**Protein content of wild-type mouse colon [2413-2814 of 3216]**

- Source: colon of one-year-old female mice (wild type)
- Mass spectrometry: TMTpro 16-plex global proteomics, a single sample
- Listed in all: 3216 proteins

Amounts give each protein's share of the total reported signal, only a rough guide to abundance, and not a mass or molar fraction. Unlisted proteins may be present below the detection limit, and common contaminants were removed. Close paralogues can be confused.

rank	gene name	accession	name	abundance (ppm)
2413	Ca12	Q8CI85	Carbonic anhydrase 12	21
2414	Mta1	Q8K4B0	Metastasis-associated protein MTA1	21
2415	Parvb	Q9ES46	Beta-parvin	21
2416	Thoc2	B1AZI6	THO complex subunit 2	21
2417	Rab27a	Q9ERI2	Ras-related protein Rab-27A	21
2418	Mrps31	Q61733	Small ribosomal subunit protein mS31	21
2419	Cep170b	Q80U49	Centrosomal protein of 170 kDa protein B	21
2420	Enpp1	P06802	Ectonucleotide pyrophosphatase/phosphodiesterase family member 1	21
2421	Tex264	E9Q137	Testis-expressed protein 264 homolog	20
2422	Vps33a	Q9D2N9	Vacuolar protein sorting-associated protein 33A	20
2423	Ptgfrn	Q9WV91	Prostaglandin F2 receptor negative regulator	20
2424	Fhip1b	Q3U2I3	FHF complex subunit HOOK-interacting protein 1B	20
2425	Cpm	Q80V42	Carboxypeptidase M	20
2426	Yars2	Q8BYL4	Tyrosine--tRNA ligase, mitochondrial	20
2427	Nup210	Q9QY81	Nuclear pore membrane glycoprotein 210	20
2428	Slc12a9	Q99MR3	Solute carrier family 12 member 9	20
2429	Myzap	Q3UIJ9	Myocardial zonula adherens protein	20
2430	Atcay	Q8BHE3	Caytaxin	20
2431	Engase	Q8BX80	Cytosolic endo-beta-N-acetylglucosaminidase	20
2432	Ints3	Q7TPD0	Integrator complex subunit 3	20
2433	Isca2	Q9DCB8	Iron-sulfur cluster assembly 2 homolog, mitochondrial	20
2434	Cetn2	Q9R1K9	Centrin-2	20
2435	Daam1	Q8BPM0	Disheveled-associated activator of morphogenesis 1	20
2436	Rnaseh2a	Q9CWY8	Ribonuclease H2 subunit A	20
2437	A1cf	Q5YD48	APOBEC1 complementation factor	20
2438	Dmap1	Q9JI44	DNA methyltransferase 1-associated protein 1	20
2439	Hbs1l	Q69ZS7	HBS1-like protein	20
2440	Usp39	Q3TIX9	Ubiquitin carboxyl-terminal hydrolase 39	20
2441	Stx11	Q9D3G5	Syntaxin-11	20
2442	Gp1ba	O35930	Platelet glycoprotein Ib alpha chain	20
2443	Efl1	Q8C0D5	Elongation factor-like GTPase 1	20
2444	Myl6b	Q8CI43	Myosin light chain 6B	20
2445	Dock9	Q8BIK4	Dedicator of cytokinesis protein 9	20
2446	Elmo2	Q8BHL5	Engulfment and cell motility protein 2	20
2447	Trim56	Q80VI1	E3 ubiquitin-protein ligase TRIM56	20
2448	Mcm4	P49717	DNA replication licensing factor MCM4	20
2449	Prkaa1	Q5EG47	5'-AMP-activated protein kinase catalytic subunit alpha-1	20
2450	Plgrkt	Q9D3P8	Plasminogen receptor (KT)	20
2451	Clpb	Q60649	Mitochondrial disaggregase	20
2452	C1qc	Q02105	Complement C1q subcomponent subunit C	20
2453	Trmt112	Q9DCG9	Multifunctional methyltransferase subunit TRM112-like protein	20
2454	Evpl	Q9D952	Envoplakin	20
2455	Ctps2	P70303	CTP synthase 2	20
2456	Hexim1	Q8R409	Protein HEXIM1	20
2457	Rasgrf2	P70392	Ras-specific guanine nucleotide-releasing factor 2	20
2458	Tmem11	Q8BK08	Transmembrane protein 11, mitochondrial	20
2459	Agpat1	O35083	1-acyl-sn-glycerol-3-phosphate acyltransferase alpha	20
2460	Manba	Q8K2I4	Beta-mannosidase	20
2461	Elp1	Q7TT37	Elongator complex protein 1	20
2462	Alkbh5	Q3TSG4	RNA demethylase ALKBH5	20
2463	Atrx	Q61687	Transcriptional regulator ATRX	20
2464	Timm23	Q9WTQ8	Mitochondrial import inner membrane translocase subunit Tim23	20
2465	Foxk1	P42128	Forkhead box protein K1	20
2466	Spon1	Q8VCC9	Spondin-1	20
2467	Agfg2	Q80WC7	Arf-GAP domain and FG repeat-containing protein 2	20
2468	Sema4d	O09126	Semaphorin-4D	20
2469	Glod5	Q9D8I3	Glyoxalase domain-containing protein 5	19
2470	Taok3	Q8BYC6	Serine/threonine-protein kinase TAO3	19
2471	Nhp2	Q9CRB2	H/ACA ribonucleoprotein complex subunit 2	19
2472	Ppm1b	P36993	Protein phosphatase 1B	19
2473	Cd200	O54901	OX-2 membrane glycoprotein	19
2474	Mon2	Q80TL7	Protein MON2 homolog	19
2475	Triobp	Q99KW3	TRIO and F-actin-binding protein	19
2476	Deptor	Q570Y9	DEP domain-containing mTOR-interacting protein	19
2477	Thyn1	Q91YJ3	Thymocyte nuclear protein 1	19
2478	Pex11a	Q9Z211	Peroxisomal membrane protein 11A	19
2479	Nudt5	Q9JKX6	ADP-sugar pyrophosphatase	19
2480	Pik3r1	P26450	Phosphatidylinositol 3-kinase regulatory subunit alpha	19
2481	Map1s	Q8C052	Microtubule-associated protein 1S	19
2482	Tp53bp1	P70399	TP53-binding protein 1	19
2483	Dsc2	P55292	Desmocollin-2	19
2484	Slc25a51	Q5HZI9	Mitochondrial nicotinamide adenine dinucleotide transporter SLC25A51	19
2485	Cul4b	A2A432	Cullin-4B	19
2486	Ano6	Q6P9J9	Anoctamin-6	19
2487	Kyat1	Q8BTY1	Kynurenine--oxoglutarate transaminase 1	19
2488	Vcpip1	Q8CDG3	Deubiquitinating protein VCPIP1	19
2489	Aldh16a1	Q571I9	Aldehyde dehydrogenase family 16 member A1	19
2490	Inpp5j	P59644	Phosphatidylinositol 4,5-bisphosphate 5-phosphatase A	19
2491	Eps8	Q08509	Epidermal growth factor receptor kinase substrate 8	19
2492	Wnk1	P83741	Serine/threonine-protein kinase WNK1	19
2493	Shoc2	O88520	Leucine-rich repeat protein SHOC-2	19
2494	Chchd2	Q9D1L0	Coiled-coil-helix-coiled-coil-helix domain-containing protein 2	19
2495	Diaph2	O70566	Protein diaphanous homolog 2	19
2496	Mrpl41	Q9CQN7	Large ribosomal subunit protein mL41	19
2497	Prrc2a	Q7TSC1	Protein PRRC2A	19
2498	Mtif2	Q91YJ5	Translation initiation factor IF-2, mitochondrial	19
2499	Rbsn	Q80Y56	Rabenosyn-5	19
2500	Inf2	Q0GNC1	Inverted formin-2	19
2501	Oas1a	P11928	2'-5'-oligoadenylate synthase 1A	19
2502	Tomm22	Q9CPQ3	Mitochondrial import receptor subunit TOM22 homolog	19
2503	Dnajc2	P54103	DnaJ homolog subfamily C member 2	19
2504	Urod	P70697	Uroporphyrinogen decarboxylase	19
2505	Grcc10	O35127	Protein C10	19
2506	Tapbp	Q9R233	Tapasin	18
2507	Psmg1	Q9JK23	Proteasome assembly chaperone 1	18
2508	Xpo5	Q924C1	Exportin-5	18
2509	Stx17	Q9D0I4	Syntaxin-17	18
2510	Cdc73	Q8JZM7	Parafibromin	18
2511	Diablo	Q9JIQ3	Diablo IAP-binding mitochondrial protein	18
2512	Magi1	Q6RHR9	Membrane-associated guanylate kinase, WW and PDZ domain-containing protein 1	18
2513	Ankmy2	Q3TPE9	Ankyrin repeat and MYND domain-containing protein 2	18
2514	Rasgrp2	Q9QUG9	RAS guanyl-releasing protein 2	18
2515	Cstf1	Q99LC2	Cleavage stimulation factor subunit 1	18
2516	Tmem135	Q9CYV5	Transmembrane protein 135	18
2517	F10	O88947	Coagulation factor X	18
2518	Cyb5d2	Q5SSH8	Neuferricin	18
2519	Ube2l6	Q9QZU9	Ubiquitin/ISG15-conjugating enzyme E2 L6	18
2520	Pqbp1	Q91VJ5	Polyglutamine-binding protein 1	18
2521	Ikbkb	O88351	Inhibitor of nuclear factor kappa-B kinase subunit beta	18
2522	Mbd3	Q9Z2D8	Methyl-CpG-binding domain protein 3	18
2523	Nt5c2	Q3V1L4	Cytosolic purine 5'-nucleotidase	18
2524	Abcc9	P70170	ATP-binding cassette sub-family C member 9	18
2525	Tram1	Q91V04	Translocating chain-associated membrane protein 1	18
2526	Usp8	Q80U87	Ubiquitin carboxyl-terminal hydrolase 8	18
2527	Ripor1	Q68FE6	Rho family-interacting cell polarization regulator 1	18
2528	Cox15	Q8BJ03	Heme A synthase COX15	18
2529	Arl6	O88848	ADP-ribosylation factor-like protein 6	18
2530	Wasl	Q91YD9	Actin nucleation-promoting factor WASL	18
2531	Sel1l	Q9Z2G6	Protein sel-1 homolog 1	18
2532	Ca14	Q9WVT6	Carbonic anhydrase 14	18
2533	Samd9l	Q69Z37	Sterile alpha motif domain-containing protein 9-like	18
2534	Lsm6	P62313	U6 snRNA-associated Sm-like protein LSm6	18
2535	Tcerg1	Q8CGF7	Transcription elongation regulator 1	18
2536	Nubp2	Q9R061	Cytosolic Fe-S cluster assembly factor NUBP2	18
2537	Ctnnbl1	Q9CWL8	Beta-catenin-like protein 1	18
2538	Lrrc8a	Q80WG5	Volume-regulated anion channel subunit LRRC8A	18
2539	Ubqln4	Q99NB8	Ubiquilin-4	18
2540	Pald1	P70261	Paladin	18
2541	Commd10	Q8JZY2	COMM domain-containing protein 10	18
2542	Spart	Q8R1X6	Spartin	18
2543	Tbc1d22a	Q8R5A6	TBC1 domain family member 22A	17
2544	Brox	Q8K2Q7	BRO1 domain-containing protein BROX	17
2545	Hacd1	Q9QY80	Very-long-chain (3R)-3-hydroxyacyl-CoA dehydratase 1	17
2546	Prpf38b	Q80SY5	Pre-mRNA-splicing factor 38B	17
2547	Ubxn4	Q8VCH8	UBX domain-containing protein 4	17
2548	Timmdc1	Q8BUY5	Complex I assembly factor TIMMDC1, mitochondrial	17
2549	Plxnb1	Q8CJH3	Plexin-B1	17
2550	Nags	Q8R4H7	N-acetylglutamate synthase, mitochondrial	17
2551	Ralbp1	Q62172	RalA-binding protein 1	17
2552	Nt5dc3	Q3UHB1	5'-nucleotidase domain-containing protein 3	17
2553	Mlf2	Q99KX1	Myeloid leukemia factor 2	17
2554	Tex2	Q6ZPJ0	Testis-expressed protein 2	17
2555	Nmnat3	Q99JR6	Nicotinamide/nicotinic acid mononucleotide adenylyltransferase 3	17
2556	Rbbp7	Q60973	Histone-binding protein RBBP7	17
2557	Gba1	P17439	Lysosomal acid glucosylceramidase	17
2558	Vmp1	Q99KU0	Vacuole membrane protein 1	17
2559	Bcap29	Q61334	B-cell receptor-associated protein 29	17
2560	Bcs1l	Q9CZP5	Mitochondrial chaperone BCS1	17
2561	Crocc	Q8CJ40	Rootletin	17
2562	Met	P16056	Hepatocyte growth factor receptor	17
2563	Stk3	Q9JI10	Serine/threonine-protein kinase 3	17
2564	Mrpl15	Q9CPR5	Large ribosomal subunit protein uL15m	17
2565	Cnpy4	Q8BQ47	Protein canopy homolog 4	17
2566	Crbn	Q8C7D2	Protein cereblon	17
2567	Sco1	Q5SUC9	Protein SCO1 homolog, mitochondrial	17
2568	Nfkb1	P25799	Nuclear factor NF-kappa-B p105 subunit	17
2569	Kpna6	O35345	Importin subunit alpha-7	17
2570	Tp53rkb	Q99PW4	EKC/KEOPS complex subunit Tp53rkb	17
2571	Rabl6	Q5U3K5	Rab-like protein 6	17
2572	Cspg5	Q71M36	Chondroitin sulfate proteoglycan 5	17
2573	Nudt16l1	Q8VHN8	Tudor-interacting repair regulator protein	17
2574	Nes	Q6P5H2	Nestin	17
2575	Tatdn1	Q6P8M1	Deoxyribonuclease TATDN1	17
2576	Aif1l	Q9EQX4	Allograft inflammatory factor 1-like	17
2577	Ufsp2	Q99K23	Ufm1-specific protease 2	17
2578	Setd7	Q8VHL1	Histone-lysine N-methyltransferase SETD7	17
2579	Atp2c1	Q80XR2	Calcium-transporting ATPase type 2C member 1	17
2580	Cyria	Q8BHZ0	CYFIP-related Rac1 interactor A	17
2581	Gtpbp1	O08582	GTP-binding protein 1	17
2582	Stx4	P70452	Syntaxin-4	17
2583	Gbp3	Q61107	Guanylate-binding protein 3	17
2584	Dgkg	Q91WG7	Diacylglycerol kinase gamma	17
2585	Alg1	Q921Q3	Chitobiosyldiphosphodolichol beta-mannosyltransferase	17
2586	Larp4	Q8BWW4	La-related protein 4	16
2587	Mocs1	Q5RKZ7	Molybdenum cofactor biosynthesis protein 1	16
2588	Gnpat	P98192	Dihydroxyacetone phosphate acyltransferase	16
2589	Vta1	Q9CR26	Vacuolar protein sorting-associated protein VTA1 homolog	16
2590	Alox12	P39655	Polyunsaturated fatty acid lipoxygenase ALOX12	16
2591	Tmem43	Q9DBS1	Transmembrane protein 43	16
2592	Fcgrt	Q61559	IgG receptor FcRn large subunit p51	16
2593	Wdr48	Q8BH57	WD repeat-containing protein 48	16
2594	Wipi2	Q80W47	WD repeat domain phosphoinositide-interacting protein 2	16
2595	Mmaa	Q8C7H1	Methylmalonic aciduria type A homolog, mitochondrial	16
2596	Zw10	O54692	Centromere/kinetochore protein zw10 homolog	16
2597	Shfl	Q8CAK3	Shiftless antiviral inhibitor of ribosomal frameshifting protein homolog	16
2598	Itih5	Q8BJD1	Inter-alpha-trypsin inhibitor heavy chain H5	16
2599	Lztfl1	Q9JHQ5	Leucine zipper transcription factor-like protein 1	16
2600	Ssbp1	Q9CYR0	Single-stranded DNA-binding protein, mitochondrial	16
2601	Pigk	Q9CXY9	GPI-anchor transamidase	16
2602	Camlg	P49070	Guided entry of tail-anchored proteins factor CAMLG	16
2603	Mcpt4	P21812	Mast cell protease 4	16
2604	Ttc39b	Q8BYY4	Tetratricopeptide repeat protein 39B	16
2605	Clmn	Q8C5W0	Calmin	16
2606	Vps50	Q8CI71	Syndetin	16
2607	Ccdc8	D3YZV8	Coiled-coil domain-containing protein 8 homolog	16
2608	Fry	E9Q8I9	Protein furry homolog	16
2609	Sh2d4a	Q9D7V1	SH2 domain-containing protein 4A	16
2610	Mcm7	Q61881	DNA replication licensing factor MCM7	16
2611	Mettl3	Q8C3P7	N(6)-adenosine-methyltransferase catalytic subunit METTL3	16
2612	Klhdc7a	A2APT9	Kelch domain-containing protein 7A	16
2613	Exoc5	Q3TPX4	Exocyst complex component 5	16
2614	Maea	Q4VC33	E3 ubiquitin-protein transferase MAEA	16
2615	Emc3	Q99KI3	ER membrane protein complex subunit 3	16
2616	Arhgap18	Q8K0Q5	Rho GTPase-activating protein 18	16
2617	Dctn4	Q8CBY8	Dynactin subunit 4	16
2618	Sqstm1	Q64337	Sequestosome-1	16
2619	Fig4	Q91WF7	Polyphosphoinositide phosphatase	16
2620	Strn	O55106	Striatin	16
2621	Wdr11	Q8K1X1	WD repeat-containing protein 11	16
2622	Trpv2	Q9WTR1	Transient receptor potential cation channel subfamily V member 2	16
2623	Inpp4b	Q6P1Y8	Type II inositol 3,4-bisphosphate 4-phosphatase	16
2624	Bcas2	Q9D287	Pre-mRNA-splicing factor SPF27	16
2625	Xirp1	O70373	Xin actin-binding repeat-containing protein 1	16
2626	Rassf2	Q8BMS9	Ras association domain-containing protein 2	16
2627	Fndc3a	Q8BX90	Fibronectin type-III domain-containing protein 3A	16
2628	Lrrc1	Q80VQ1	Leucine-rich repeat-containing protein 1	16
2629	Dpf2	Q61103	Zinc finger protein ubi-d4	16
2630	Mindy2	Q6PDI6	Ubiquitin carboxyl-terminal hydrolase MINDY-2	16
2631	Lyrm4	Q8K215	LYR motif-containing protein 4	15
2632	Dtymk	P97930	Thymidylate kinase	15
2633	Ctsl	P06797	Procathepsin L	15
2634	Fdx2	Q9CPW2	Ferredoxin-2, mitochondrial	15
2635	Commd8	Q9CZG3	COMM domain-containing protein 8	15
2636	Man2b2	O54782	Epididymis-specific alpha-mannosidase	15
2637	Lig1	P37913	DNA ligase 1	15
2638	Ntpcr	Q9CQA9	Cancer-related nucleoside-triphosphatase homolog	15
2639	Smpd2	O70572	Sphingomyelin phosphodiesterase 2	15
2640	Gnb4	P29387	Guanine nucleotide-binding protein subunit beta-4	15
2641	Slc39a7	Q31125	Zinc transporter SLC39A7	15
2642	Trnt1	Q8K1J6	CCA tRNA nucleotidyltransferase 1, mitochondrial	15
2643	Ptpmt1	Q66GT5	Phosphatidylglycerophosphatase and protein-tyrosine phosphatase 1	15
2644	Rps28	P62858	Small ribosomal subunit protein eS28	15
2645	Hsd3b3	P26150	3 beta-hydroxysteroid dehydrogenase/Delta 5-->4-isomerase type 3	15
2646	Necap2	Q9D1J1	Adaptin ear-binding coat-associated protein 2	15
2647	Myorg	Q69ZQ1	Myogenesis-regulating glycosidase	15
2648	Akap7	Q7TN79	A-kinase anchor protein 7 isoform gamma	15
2649	Stub1	Q9WUD1	E3 ubiquitin-protein ligase CHIP	15
2650	Akt2	Q60823	RAC-beta serine/threonine-protein kinase	15
2651	Npc1	O35604	NPC intracellular cholesterol transporter 1	15
2652	Get3	O54984	ATPase GET3	15
2653	Lmf1	Q3U3R4	Lipase maturation factor 1	15
2654	Upb1	Q8VC97	Beta-ureidopropionase	15
2655	Ndufaf8	A2AMZ4	NADH dehydrogenase [ubiquinone] 1 alpha subcomplex assembly factor 8	15
2656	Bcas3	Q8CCN5	BCAS3 microtubule associated cell migration factor	15
2657	Nat10	Q8K224	RNA cytidine acetyltransferase	15
2658	Dctn5	Q9QZB9	Dynactin subunit 5	15
2659	Zfyve1	Q810J8	Zinc finger FYVE domain-containing protein 1	15
2660	Itfg1	Q99KW9	T-cell immunomodulatory protein	15
2661	Rab3il1	Q8VDV3	Guanine nucleotide exchange factor for Rab-3A	15
2662	Mrpl27	Q99N92	Large ribosomal subunit protein bL27m	15
2663	Mms19	Q9D071	MMS19 nucleotide excision repair protein homolog	15
2664	B4galt1	P15535	Beta-1,4-galactosyltransferase 1	15
2665	Rbm10	Q99KG3	RNA-binding protein 10	15
2666	Ubl5	Q9EPV8	Ubiquitin-like protein 5	15
2667	Nenf	Q9CQ45	Neudesin	15
2668	Aldh3a1	P47739	Aldehyde dehydrogenase, dimeric NADP-preferring	15
2669	Anxa8	O35640	Annexin A8	15
2670	Polr2l	P62876	DNA-directed RNA polymerases I, II, and III subunit RPABC5	15
2671	Vps35l	Q8BWQ6	VPS35 endosomal protein-sorting factor-like	15
2672	Ccdc25	Q78PG9	Coiled-coil domain-containing protein 25	15
2673	Ncbp1	Q3UYV9	Nuclear cap-binding protein subunit 1	15
2674	Ift88	Q61371	Intraflagellar transport protein 88 homolog	15
2675	Habp4	Q9JKS5	Intracellular hyaluronan-binding protein 4	15
2676	Atpaf1	Q811I0	ATP synthase mitochondrial F1 complex assembly factor 1	15
2677	Aaas	P58742	Aladin	15
2678	Abcc4	E9Q236	ATP-binding cassette sub-family C member 4	15
2679	Kdm3b	Q6ZPY7	Lysine-specific demethylase 3B	15
2680	Sdsl	Q8R238	Serine dehydratase-like	15
2681	Smndc1	Q8BGT7	Survival of motor neuron-related-splicing factor 30	15
2682	Uqcc2	Q9CQY6	Ubiquinol-cytochrome c reductase complex assembly factor 2	15
2683	Fmnl3	Q6ZPF4	Formin-like protein 3	15
2684	Arid1a	A2BH40	AT-rich interactive domain-containing protein 1A	15
2685	Mrpl9	Q99N94	Large ribosomal subunit protein bL9m	15
2686	Pmm1	O35621	Phosphomannomutase 1	15
2687	Tango2	P54797	Transport and Golgi organization 2 homolog	15
2688	Tbc1d4	Q8BYJ6	TBC1 domain family member 4	15
2689	Vipas39	Q8BGQ1	Spermatogenesis-defective protein 39 homolog	15
2690	N4bp1	Q6A037	NEDD4-binding protein 1	15
2691	Gipc1	Q9Z0G0	PDZ domain-containing protein GIPC1	14
2692	Msh6	P54276	DNA mismatch repair protein Msh6	14
2693	Uck1	P52623	Uridine-cytidine kinase 1	14
2694	Vps11	Q91W86	Vacuolar protein sorting-associated protein 11 homolog	14
2695	Trappc12	Q8K2L8	Trafficking protein particle complex subunit 12	14
2696	Abca8b	Q8K440	ABC-type organic anion transporter ABCA8B	14
2697	Scamp3	O35609	Secretory carrier-associated membrane protein 3	14
2698	Emg1	O35130	Ribosomal RNA small subunit methyltransferase NEP1	14
2699	Serhl	Q9EPB5	Serine hydrolase-like protein	14
2700	Irgq	Q8VIM9	Immunity-related GTPase family Q protein	14
2701	Akt3	Q9WUA6	RAC-gamma serine/threonine-protein kinase	14
2702	Tubg1	P83887	Tubulin gamma-1 chain	14
2703	RO60	O08848	RNA-binding protein Ro60	14
2704	Iba57	Q8CAK1	Iron-sulfur cluster assembly factor IBA57, mitochondrial	14
2705	Dis3	Q9CSH3	Exosome complex exonuclease RRP44	14
2706	Zbtb20	Q8K0L9	Zinc finger and BTB domain-containing protein 20	14
2707	Srsf9	Q9D0B0	Serine/arginine-rich splicing factor 9	14
2708	Ap4s1	Q9WVL1	AP-4 complex subunit sigma-1	14
2709	Ube3c	Q80U95	Ubiquitin-protein ligase E3C	14
2710	Gstm4	Q8R5I6	Glutathione S-transferase Mu 4	14
2711	Ccs	Q9WU84	Copper chaperone for superoxide dismutase	14
2712	Golph3l	Q8R088	Golgi phosphoprotein 3-like	14
2713	Synrg	Q5SV85	Synergin gamma	14
2714	Xpnpep3	B7ZMP1	Xaa-Pro aminopeptidase 3	14
2715	Zmat2	Q9CPW7	Zinc finger matrin-type protein 2	14
2716	Gadd45gip1	Q9CR59	Large ribosomal subunit protein mL64	14
2717	Pnpo	Q91XF0	Pyridoxine-5'-phosphate oxidase	14
2718	Ccdc12	Q8R344	Coiled-coil domain-containing protein 12	14
2719	Efemp1	Q8BPB5	EGF-containing fibulin-like extracellular matrix protein 1	14
2720	Cfap20	Q8BTU1	Cilia- and flagella-associated protein 20	14
2721	Pi4k2a	Q2TBE6	Phosphatidylinositol 4-kinase type 2-alpha	14
2722	Ptpn9	O35239	Tyrosine-protein phosphatase non-receptor type 9	14
2723	Ctso	Q8BM88	Cathepsin O	14
2724	Myo5b	P21271	Unconventional myosin-Vb	14
2725	Tab1	Q8CF89	TGF-beta-activated kinase 1 and MAP3K7-binding protein 1	14
2726	Vps26c	O35075	Vacuolar protein sorting-associated protein 26C	14
2727	Mcf2l	Q64096	Guanine nucleotide exchange factor DBS	14
2728	Mrpl48	Q8JZS9	Large ribosomal subunit protein mL48	14
2729	Hars2	Q99KK9	Histidine--tRNA ligase, mitochondrial	14
2730	Entpd2	O55026	Ectonucleoside triphosphate diphosphohydrolase 2	14
2731	Rabgap1l	A6H6A9	Rab GTPase-activating protein 1-like	14
2732	Akap1	O08715	A-kinase anchor protein 1, mitochondrial	14
2733	Prorsd1	Q9D820	Prolyl-tRNA synthetase associated domain-containing protein 1	14
2734	Rbm4b	Q8VE92	RNA-binding protein 4B	14
2735	Bloc1s2	Q9CWG9	Biogenesis of lysosome-related organelles complex 1 subunit 2	14
2736	Ctse	P70269	Cathepsin E	14
2737	Ubp1	Q811S7	Upstream-binding protein 1	13
2738	Pdpk1	Q9Z2A0	3-phosphoinositide-dependent protein kinase 1	13
2739	Dhx36	Q8VHK9	ATP-dependent DNA/RNA helicase DHX36	13
2740	Tacc1	Q6Y685	Transforming acidic coiled-coil-containing protein 1	13
2741	Rraga	Q80X95	Ras-related GTP-binding protein A	13
2742	Patj	Q63ZW7	InaD-like protein	13
2743	Mars2	Q499X9	Methionine--tRNA ligase, mitochondrial	13
2744	Nub1	P54729	NEDD8 ultimate buster 1	13
2745	Pycr3	Q9DCC4	Pyrroline-5-carboxylate reductase 3	13
2746	Ctu2	Q3U308	Cytoplasmic tRNA 2-thiolation protein 2	13
2747	Ctbs	Q8R242	Di-N-acetylchitobiase	13
2748	Zfr	O88532	Zinc finger RNA-binding protein	13
2749	Srsf10	Q9R0U0	Serine/arginine-rich splicing factor 10	13
2750	Isg15	Q64339	Ubiquitin-like protein ISG15	13
2751	Gpsm1	Q6IR34	G-protein-signaling modulator 1	13
2752	Cwc15	Q9JHS9	Spliceosome-associated protein CWC15 homolog	13
2753	Shpk	Q9D5J6	Sedoheptulokinase	13
2754	Arsb	P50429	Arylsulfatase B	13
2755	Ncln	Q8VCM8	BOS complex subunit NCLN	13
2756	Letmd1	Q924L1	LETM1 domain-containing protein 1	13
2757	Mustn1	Q99JI1	Musculoskeletal embryonic nuclear protein 1	13
2758	Rnf123	Q5XPI3	E3 ubiquitin-protein ligase RNF123	13
2759	Mrps10	Q80ZK0	Small ribosomal subunit protein uS10m	13
2760	Thumpd3	P97770	tRNA (guanine(6)-N(2))-methyltransferase THUMP3	13
2761	Ddx47	Q9CWX9	Probable ATP-dependent RNA helicase DDX47	13
2762	Plbd1	Q8VCI0	Phospholipase B-like 1	13
2763	Mrpl11	Q9CQF0	Large ribosomal subunit protein uL11m	13
2764	Fkbp9	Q9Z247	Peptidyl-prolyl cis-trans isomerase FKBP9	13
2765	Serpina3n	Q91WP6	Serine protease inhibitor A3N	13
2766	Tbc1d9b	Q5SVR0	TBC1 domain family member 9B	13
2767	Mvk	Q9R008	Mevalonate kinase	13
2768	Stat6	P52633	Signal transducer and transcription activator 6	13
2769	Nipbl	Q6KCD5	Nipped-B-like protein	13
2770	Gosr2	O35166	Golgi SNAP receptor complex member 2	13
2771	Reps1	O54916	RalBP1-associated Eps domain-containing protein 1	13
2772	Serac1	Q3U213	Protein SERAC1	13
2773	Tbc1d13	Q8R3D1	TBC1 domain family member 13	13
2774	Pdcl3	Q8BVF2	Phosducin-like protein 3	13
2775	Nup58	Q8R332	Nucleoporin p58/p45	13
2776	Thtpa	Q8JZL3	Thiamine-triphosphatase	13
2777	Itsn2	Q9Z0R6	Intersectin-2	13
2778	Rae1	Q8C570	mRNA export factor	13
2779	Kank3	Q9Z1P7	KN motif and ankyrin repeat domain-containing protein 3	13
2780	Daam2	Q80U19	Disheveled-associated activator of morphogenesis 2	13
2781	Nek9	Q8K1R7	Serine/threonine-protein kinase Nek9	13
2782	Abhd17a	Q99JW1	Alpha/beta hydrolase domain-containing protein 17A	13
2783	Rab34	Q64008	Ras-related protein Rab-34	13
2784	Tnrc6b	Q8BKI2	Trinucleotide repeat-containing gene 6B protein	12
2785	Abhd16a	Q9Z1Q2	Phosphatidylserine lipase ABHD16A	12
2786	Cog1	Q9Z160	Conserved oligomeric Golgi complex subunit 1	12
2787	Pdcl	Q9DBX2	Phosducin-like protein	12
2788	Pank4	Q80YV4	4'-phosphopantetheine phosphatase	12
2789	Top1	Q04750	DNA topoisomerase 1	12
2790	Tecpr1	Q80VP0	Tectonin beta-propeller repeat-containing protein 1	12
2791	Bcar1	Q61140	Breast cancer anti-estrogen resistance protein 1	12
2792	Upf2	A2AT37	Regulator of nonsense transcripts 2	12
2793	Polr2c	P97760	DNA-directed RNA polymerase II subunit RPB3	12
2794	Cpsf1	Q9EPU4	Cleavage and polyadenylation specificity factor subunit 1	12
2795	Atp6ap2	Q9CYN9	Renin receptor	12
2796	Snx4	Q91YJ2	Sorting nexin-4	12
2797	Mrps11	Q9DCA2	Small ribosomal subunit protein uS11m	12
2798	Vma22	Q8VE99	Vacuolar ATPase assembly protein VMA22	12
2799	Ccny	Q8BGU5	Cyclin-Y	12
2800	Aup1	P70295	Lipid droplet-regulating VLDL assembly factor AUP1	12
2801	Hsd17b7	O88736	3-keto-steroid reductase/17-beta-hydroxysteroid dehydrogenase 7	12
2802	Gria1	P23818	Glutamate receptor 1	12
2803	Galnt2	Q6PB93	Polypeptide N-acetylgalactosaminyltransferase 2	12
2804	Tspan31	Q9CQ88	Tetraspanin-31	12
2805	Scai	Q8C8N2	Protein SCAI	12
2806	Acp2	P24638	Lysosomal acid phosphatase	12
2807	Tomm5	B1AXP6	Mitochondrial import receptor subunit TOM5 homolog	12
2808	Mrps15	Q9DC71	Small ribosomal subunit protein uS15m	12
2809	Zzef1	Q5SSH7	Zinc finger ZZ-type and EF-hand domain-containing protein 1	12
2810	Tbl2	Q9R099	Transducin beta-like protein 2	12
2811	Fcsk	Q7TMC8	L-fucose kinase	12
2812	Cd2bp2	Q9CWK3	CD2 antigen cytoplasmic tail-binding protein 2	12
2813	Pafah2	Q8VDG7	Platelet-activating factor acetylhydrolase 2, cytoplasmic	12
2814	Vsir	Q9D659	V-type immunoglobulin domain-containing suppressor of T-cell activation	12